Title: mri-1 (Methylthioribose-1-phosphate isomerase) in Neurospora crassa

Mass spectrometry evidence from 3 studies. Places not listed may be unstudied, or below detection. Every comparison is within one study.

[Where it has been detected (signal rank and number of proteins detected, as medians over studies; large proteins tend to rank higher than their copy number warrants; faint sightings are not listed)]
- cultured cells — #850 of 3200 (2 studies, 730 to 960)
- mycelium — #1200 of 3600 (1 study)
- conidia — #1900 of 3600 (1 study)